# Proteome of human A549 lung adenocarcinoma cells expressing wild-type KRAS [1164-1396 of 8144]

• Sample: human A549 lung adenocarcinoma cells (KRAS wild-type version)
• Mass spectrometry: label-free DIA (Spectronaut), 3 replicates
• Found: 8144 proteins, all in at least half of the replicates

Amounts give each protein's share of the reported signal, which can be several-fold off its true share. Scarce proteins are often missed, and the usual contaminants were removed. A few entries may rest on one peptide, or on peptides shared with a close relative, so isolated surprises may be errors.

gene_name	name	amount (%)
GPD2	Glycerol-3-phosphate dehydrogenase, mitochondrial	0.014
UBAP2L	Ubiquitin-associated protein 2-like	0.014
DPP3	Dipeptidyl peptidase 3	0.014
AGK	Acylglycerol kinase, mitochondrial	0.014
TBCD	Tubulin-specific chaperone D	0.014
RAD23A	UV excision repair protein RAD23 homolog A	0.014
LYPLA1	Acyl-protein thioesterase 1	0.014
NIPSNAP1	Protein NipSnap homolog 1	0.014
EMC2	ER membrane protein complex subunit 2	0.014
ACADM	Medium-chain specific acyl-CoA dehydrogenase, mitochondrial	0.014
CKAP5	Cytoskeleton-associated protein 5	0.014
MRPL12	Large ribosomal subunit protein bL12m	0.014
PBDC1	Protein PBDC1	0.014
IKBIP	Inhibitor of nuclear factor kappa-B kinase-interacting protein	0.014
CNP	2',3'-cyclic-nucleotide 3'-phosphodiesterase	0.014
NT5C2	Cytosolic purine 5'-nucleotidase	0.014
HEXB	Beta-hexosaminidase subunit beta	0.014
CSTF2	Cleavage stimulation factor subunit 2	0.014
NUDT21	Cleavage and polyadenylation specificity factor subunit 5	0.014
PICALM	Phosphatidylinositol-binding clathrin assembly protein	0.014
NDUFB8	NADH dehydrogenase [ubiquinone] 1 beta subcomplex subunit 8, mitochondrial	0.014
AK2	Adenylate kinase 2, mitochondrial	0.014
PPP6R3	Serine/threonine-protein phosphatase 6 regulatory subunit 3	0.014
SRI	Sorcin	0.014
SNX27	Sorting nexin-27	0.014
CPNE8	Copine-8	0.013
MBOAT7	Membrane-bound acylglycerophosphatidylinositol O-acyltransferase MBOAT7	0.013
PTPN1	Tyrosine-protein phosphatase non-receptor type 1	0.013
ROCK2	Rho-associated protein kinase 2	0.013
GNAI3	Guanine nucleotide-binding protein G(i) subunit alpha-3	0.013
TJP1	Tight junction protein 1	0.013
SARNP	SAP domain-containing ribonucleoprotein	0.013
TUBB3	Tubulin beta-3 chain	0.013
PRPSAP1	Phosphoribosyl pyrophosphate synthase-associated protein 1	0.013
RNF213	E3 ubiquitin-protein ligase RNF213	0.013
SORD	Sorbitol dehydrogenase	0.013
DAP3	Small ribosomal subunit protein mS29	0.013
MAGOHB	Protein mago nashi homolog 2	0.013
UBE2E2	Ubiquitin-conjugating enzyme E2 E2	0.013
TMED5	Transmembrane emp24 domain-containing protein 5	0.013
MTX1	Metaxin-1	0.013
IMPA1	Inositol monophosphatase 1	0.013
COPE	Coatomer subunit epsilon	0.013
MON2	Protein MON2 homolog	0.013
PRPSAP2	Phosphoribosyl pyrophosphate synthase-associated protein 2	0.013
ATP6V1B2	V-type proton ATPase subunit B, brain isoform	0.013
TMED7	Transmembrane emp24 domain-containing protein 7	0.013
PITRM1	Presequence protease, mitochondrial	0.013
PDLIM5	PDZ and LIM domain protein 5	0.013
MCCC2	Methylcrotonoyl-CoA carboxylase beta chain, mitochondrial	0.013
RAD23B	UV excision repair protein RAD23 homolog B	0.013
PAFAH1B3	Platelet-activating factor acetylhydrolase IB subunit alpha1	0.013
NDUFV1	NADH dehydrogenase [ubiquinone] flavoprotein 1, mitochondrial	0.013
PSMD5	26S proteasome non-ATPase regulatory subunit 5	0.013
TNPO3	Transportin-3	0.013
MOB1A	MOB kinase activator 1A	0.013
SYNE1	Nesprin-1	0.013
RRBP1	Ribosome-binding protein 1	0.013
GMPPB	Mannose-1-phosphate guanylyltransferase catalytic subunit beta	0.013
CHMP5	Charged multivesicular body protein 5	0.013
NAGK	N-acetyl-D-glucosamine kinase	0.013
ALDH18A1	Delta-1-pyrroline-5-carboxylate synthase	0.013
GSTK1	Glutathione S-transferase kappa 1	0.013
AP1G1	AP-1 complex subunit gamma-1	0.013
ADSL	Adenylosuccinate lyase	0.013
USP10	Ubiquitin carboxyl-terminal hydrolase 10	0.013
COX20	Cytochrome c oxidase assembly protein COX20, mitochondrial	0.013
GBA1	Lysosomal acid glucosylceramidase	0.013
NCKAP1	Nck-associated protein 1	0.013
MRPS9	Small ribosomal subunit protein uS9m	0.013
TMEM97	Sigma intracellular receptor 2	0.013
PSMF1	Proteasome inhibitor PI31 subunit	0.013
EPB41L2	Band 4.1-like protein 2	0.013
C7orf50		0.013
SMS	Spermine synthase	0.013
ATP6V0D1	V-type proton ATPase subunit d 1	0.013
TYMS	Thymidylate synthase	0.013
ATG3	Ubiquitin-like-conjugating enzyme ATG3	0.013
ELAVL1	ELAV-like protein 1	0.013
NDUFB4	NADH dehydrogenase [ubiquinone] 1 beta subcomplex subunit 4	0.013
ECPAS	Proteasome adapter and scaffold protein ECM29	0.013
SEC11A	Signal peptidase complex catalytic subunit SEC11A	0.013
COA3	Cytochrome c oxidase assembly factor 3 homolog, mitochondrial	0.013
DNM1	Dynamin-1	0.013
HTATSF1	17S U2 SnRNP complex component HTATSF1	0.013
MRPS7	Small ribosomal subunit protein uS7m	0.013
GEMIN5	Gem-associated protein 5	0.013
LPCAT1	Lysophosphatidylcholine acyltransferase 1	0.013
BCCIP	BRCA2 and CDKN1A-interacting protein	0.013
TMED2	Transmembrane emp24 domain-containing protein 2	0.013
PPP2R2A	Serine/threonine-protein phosphatase 2A 55 kDa regulatory subunit B alpha isoform	0.013
PSMB7	Proteasome subunit beta type-7	0.013
TPD52	Tumor protein D52	0.013
AKR1A1	Aldo-keto reductase family 1 member A1	0.013
MAP7	Ensconsin	0.013
USP39	Ubiquitin carboxyl-terminal hydrolase 39	0.013
PPP3CA	Protein phosphatase 3 catalytic subunit alpha	0.013
RFC5	Replication factor C subunit 5	0.013
PCK2	Phosphoenolpyruvate carboxykinase [GTP], mitochondrial	0.013
EIF2B5	Translation initiation factor eIF2B subunit epsilon	0.013
TMEM205	Transmembrane protein 205	0.013
SART1	U4/U6.U5 tri-snRNP-associated protein 1	0.013
USP24	Ubiquitin carboxyl-terminal hydrolase 24	0.013
CCAR1	Cell division cycle and apoptosis regulator protein 1	0.013
PFKM	ATP-dependent 6-phosphofructokinase, muscle type	0.013
NHERF1	Na(+)/H(+) exchange regulatory cofactor NHE-RF1	0.012
KLC1	Kinesin light chain 1	0.012
RHOT2	Mitochondrial Rho GTPase 2	0.012
HNRNPUL2	Heterogeneous nuclear ribonucleoprotein U-like protein 2	0.012
CPSF6	Cleavage and polyadenylation specificity factor subunit 6	0.012
UBA3	NEDD8-activating enzyme E1 catalytic subunit	0.012
HINT1	Adenosine 5'-monophosphoramidase HINT1	0.012
FBXO22	F-box only protein 22	0.012
DDX19A	ATP-dependent RNA helicase DDX19A	0.012
PRKAR2A	cAMP-dependent protein kinase type II-alpha regulatory subunit	0.012
VAMP2	Vesicle-associated membrane protein 2	0.012
LMCD1	LIM and cysteine-rich domains protein 1	0.012
TRIM16	Tripartite motif-containing protein 16	0.012
NUP93	Nuclear pore complex protein Nup93	0.012
TMED4	Transmembrane emp24 domain-containing protein 4	0.012
MTIF2	Translation initiation factor IF-2, mitochondrial	0.012
MRE11	Double-strand break repair protein MRE11	0.012
PDE12	2',5'-phosphodiesterase 12	0.012
MYG1	MYG1 exonuclease	0.012
PEF1	Peflin	0.012
TRIP10	Cdc42-interacting protein 4	0.012
CUL1	Cullin-1	0.012
EMC7	Endoplasmic reticulum membrane protein complex subunit 7	0.012
ZW10	Centromere/kinetochore protein zw10 homolog	0.012
NUP133	Nuclear pore complex protein Nup133	0.012
EIF5B	Eukaryotic translation initiation factor 5B	0.012
RHOG	Rho-related GTP-binding protein RhoG	0.012
MTHFD2	Bifunctional methylenetetrahydrofolate dehydrogenase/cyclohydrolase, mitochondrial	0.012
TTLL12	Tubulin--tyrosine ligase-like protein 12	0.012
MRPL47	Large ribosomal subunit protein uL29m	0.012
PIAS4	E3 SUMO-protein ligase PIAS4	0.012
POLDIP2	Polymerase delta-interacting protein 2	0.012
DAZAP1	DAZ-associated protein 1	0.012
ATP6V1C1	V-type proton ATPase subunit C 1	0.012
NCAPD2	Condensin complex subunit 1	0.012
SLIRP	SRA stem-loop-interacting RNA-binding protein, mitochondrial	0.012
EIF4G3	Eukaryotic translation initiation factor 4 gamma 3	0.012
SCRN1	Secernin-1	0.012
NDUFB9	NADH dehydrogenase [ubiquinone] 1 beta subcomplex subunit 9	0.012
EMG1	Ribosomal RNA small subunit methyltransferase NEP1	0.012
POLR1E	DNA-directed RNA polymerase I subunit RPA49	0.012
FRYL	Protein furry homolog-like	0.012
HNRNPAB	Heterogeneous nuclear ribonucleoprotein A/B	0.012
ATP6V1E1	V-type proton ATPase subunit E 1	0.012
RAB6A	Ras-related protein Rab-6A	0.012
FAM162A	Protein FAM162A	0.012
HGS	Hepatocyte growth factor-regulated tyrosine kinase substrate	0.012
HDHD5	Haloacid dehalogenase-like hydrolase domain-containing 5	0.012
ACOX1	Peroxisomal acyl-coenzyme A oxidase 1	0.012
H1-4	Histone H1.4	0.012
SEPTIN11	Septin-11	0.012
SF3A1	Splicing factor 3A subunit 1	0.012
SMC4	Structural maintenance of chromosomes protein 4	0.012
ACOT9	Acyl-coenzyme A thioesterase 9, mitochondrial	0.012
H2BC20P	Putative histone H2B type 2-C	0.012
MYBBP1A	Myb-binding protein 1A	0.012
PRPF40A	Pre-mRNA-processing factor 40 homolog A	0.012
UBXN1	UBX domain-containing protein 1	0.012
CNN3	Calponin-3	0.012
OXA1L	Mitochondrial inner membrane protein OXA1L	0.012
CDK16	Cyclin-dependent kinase 16	0.012
ITPA	Inosine triphosphate pyrophosphatase	0.012
RAB14	Ras-related protein Rab-14	0.012
THUMPD1	THUMP domain-containing protein 1	0.012
CLPTM1	Putative lipid scramblase CLPTM1	0.012
ATL3	Atlastin-3	0.012
NUP205	Nuclear pore complex protein Nup205	0.012
KIF2A	Kinesin-like protein KIF2A	0.012
RAB35	Ras-related protein Rab-35	0.012
XPO7	Exportin-7	0.012
MRPL19	Large ribosomal subunit protein bL19m	0.012
HNRNPA0	Heterogeneous nuclear ribonucleoprotein A0	0.012
PIGK	GPI-anchor transamidase	0.012
NUP210	Nuclear pore membrane glycoprotein 210	0.012
NCAPG	Condensin complex subunit 3	0.012
MLEC	Malectin	0.012
ISOC1	Isochorismatase domain-containing protein 1	0.012
SERPINB9	Serpin B9	0.012
ASAH1	Acid ceramidase	0.012
HLA-C	HLA class I histocompatibility antigen, C alpha chain	0.012
HEATR1	HEAT repeat-containing protein 1	0.012
TM9SF2	Transmembrane 9 superfamily member 2	0.012
SLC22A18		0.012
SHMT1	Serine hydroxymethyltransferase, cytosolic	0.012
SF1	Splicing factor 1	0.012
ALDH16A1	Aldehyde dehydrogenase family 16 member A1	0.012
LUC7L3	Luc7-like protein 3	0.012
CUL4B	Cullin-4B	0.012
PIGU	GPI-anchor transamidase component PIGU	0.012
EHD4	EH domain-containing protein 4	0.012
AGTRAP	Type-1 angiotensin II receptor-associated protein	0.012
PRMT3	Protein arginine N-methyltransferase 3	0.012
ERGIC1	Endoplasmic reticulum-Golgi intermediate compartment protein 1	0.012
GIPC1	PDZ domain-containing protein GIPC1	0.012
SRSF7	Serine/arginine-rich splicing factor 7	0.012
ACO1	Cytoplasmic aconitate hydratase	0.011
ELOVL5	Very long chain fatty acid elongase 5	0.011
ADD3	Gamma-adducin	0.011
TES	Testin	0.011
GNE	Bifunctional UDP-N-acetylglucosamine 2-epimerase/N-acetylmannosamine kinase	0.011
UNC45A	Protein unc-45 homolog A	0.011
PABPN1	Polyadenylate-binding protein 2	0.011
TIPRL	TIP41-like protein	0.011
OGFR	Opioid growth factor receptor	0.011
ABCF1	ATP-binding cassette sub-family F member 1	0.011
RAB8A	Ras-related protein Rab-8A	0.011
IGF2BP3	Insulin-like growth factor 2 mRNA-binding protein 3	0.011
ARL8B	ADP-ribosylation factor-like protein 8B	0.011
HSPA14	Heat shock 70 kDa protein 14	0.011
RALB	Ras-related protein Ral-B	0.011
NUP155	Nuclear pore complex protein Nup155	0.011
AP3D1	AP-3 complex subunit delta-1	0.011
LMNB2	Lamin-B2	0.011
EMC4	ER membrane protein complex subunit 4	0.011
QDPR	Dihydropteridine reductase	0.011
NCEH1	Neutral cholesterol ester hydrolase 1	0.011
INF2	Inverted formin-2	0.011
IDI1	Isopentenyl-diphosphate Delta-isomerase 1	0.011
PITPNB	Phosphatidylinositol transfer protein beta isoform	0.011
MT-ND6	NADH-ubiquinone oxidoreductase chain 6	0.011
RPA1	Replication protein A 70 kDa DNA-binding subunit	0.011
MAP2K1	Dual specificity mitogen-activated protein kinase kinase 1	0.011
DPM1	Dolichol-phosphate mannosyltransferase subunit 1	0.011
PJA2	E3 ubiquitin-protein ligase Praja-2	0.011
PRKAA1	5'-AMP-activated protein kinase catalytic subunit alpha-1	0.011
SARS1	Serine--tRNA ligase, cytoplasmic	0.011
AIMP1	Aminoacyl tRNA synthase complex-interacting multifunctional protein 1	0.011
NEDD4	E3 ubiquitin-protein ligase NEDD4	0.011